## Arabidopsis thaliana CYP59 – Peptidyl-prolyl cis-trans isomerase CYP59 [Q6Q151]

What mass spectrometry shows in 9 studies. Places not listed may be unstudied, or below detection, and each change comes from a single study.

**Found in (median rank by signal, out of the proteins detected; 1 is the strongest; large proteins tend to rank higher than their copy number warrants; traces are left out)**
• root | #3100 of 7600 (3 studies, 3000 to 3900)
• mature pollen | #2600 of 3700 (1 study)
• whole plant | #7200 of 10000 (1 study)

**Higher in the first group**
• leaves of mature rosette of Arabidopsis thaliana; ciaf1-1 mutant vs wild type Col-0: 1.3x (n=2)

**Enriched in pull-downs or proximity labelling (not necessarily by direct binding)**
• streptavidin pull-downs from biotin-treated 7-day-old Arabidopsis thaliana seedlings; GBPL3-TurboID-3HA pull-down vs wild-type control pull-down: quantified only in GBPL3 bait (n=2)
• streptavidin pull-downs from 10-day-old Arabidopsis thaliana seedlings; ACINUS-TurboID vs TurboID-YFP control: 42x (n=3)
• streptavidin pull-downs from 10-day-old Arabidopsis thaliana seedlings; SR45-TurboID vs TurboID-YFP control: quantified only in SR45-TurboID (n=3)
• anti-GFP pull-downs from total extracts of 10-day-old Arabidopsis thaliana seedlings; ACINUS-VENUS-TurboID pull-down vs YFP-TurboID control pull-down: 2.3x (n=3)
• anti-GFP pull-downs from nucleus-enriched extracts of 10-day-old Arabidopsis thaliana seedlings; ACINUS-VENUS-TurboID pull-down vs YFP-TurboID control pull-down: 5.6x (n=3)